**Mus musculus LisH domain-containing protein ARMC9 (Armc9)**

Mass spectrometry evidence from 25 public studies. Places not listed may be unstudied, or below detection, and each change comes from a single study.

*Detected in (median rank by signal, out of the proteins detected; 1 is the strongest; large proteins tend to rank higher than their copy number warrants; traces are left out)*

- round spermatids | rank 3400 of 6100 (2 studies, 3200 to 3500)
- retina | rank 4000 of 7300 (1 study)
- spinal cord stem cell cultures | rank 3400 of 4900 (1 study)
- cortical neurons | rank 4700 of 8600 (1 study)
- podocytes | rank 4400 of 7400 (1 study)
- spermatogonia | rank 4400 of 7300 (1 study)
- embryonic stem cells | rank 4200 of 6300 (2 studies, 2800 to 5700)
- ML-1 cells | rank 4600 of 7000 (1 study)
- testis | rank 5500 of 9500 (2 studies, 4800 to 6200)
- primary neurons | rank 5500 of 9200 (1 study)
- brain | rank 5600 of 9400 (3 studies, 2700 to 6400)
- kidney | rank 6100 of 11000 (1 study)
- thalamus | rank 5600 of 8800 (1 study)
- cerebral cortex | rank 5900 of 8600 (1 study)
- liver | rank 6900 of 11000 (1 study)

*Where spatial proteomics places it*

- cytoplasm | liver

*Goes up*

- PD184352 (2 uM) vs no inhibitor, both GP33-stimulated for 24 h, in CD8 T cells sorted from lymph nodes of P14 TCR-transgenic mice after in vitro peptide stimulation: 1.6× (n=3)
- catalytic-mutant LSD1 (A540E/K662A) rescue vs Lsd1 knockout, in mouse CCE embryonic stem cells: 1.4× (n=4)
- 6-AN/Cys@ZIF-8 (24 h) vs untreated, in mouse Hepa1-6 hepatoma cells: 1.7× (n=4)
- early pachytene vs zygotene spermatocytes, in sorted male germ cells from mouse testis: 3.7× (n=3)

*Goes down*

- midostaurin (100 nM, 24 h) vs untreated, in subcellular fractions of mouse Ba/F3 cells expressing FLT3-ITD in the juxtamembrane domain: quantified only in JMD F2 untreated (n=3)
- CMTR1 conditional knockout (Emx1-Cre) vs wild type, in hippocampus of 10-week-old male mice: 1.3× (n=4)
- Ndufs4 knockout vs non-targeting control, in allograft tumors of mouse melanoma cells grown in C57BL/6 mice: 1.5× (n=4)

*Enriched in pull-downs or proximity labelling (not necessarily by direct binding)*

- UV cross-linked vs non-cross-linked, wild type, in RNA-bound peptides from brain cells of 12-week-old wild-type and R6/2 Huntington's disease model mice: quantified only in WT UV (n=5)
- PSD95-TurboID in stratum oriens vs control TurboID, in biotinylated proteins captured from hippocampal CA1 of mice: quantified only in Stratum oriens (n=4)
- PSD95-TurboID in stratum radiatum vs control TurboID, in biotinylated proteins captured from hippocampal CA1 of mice: quantified only in Stratum radiatum (n=4)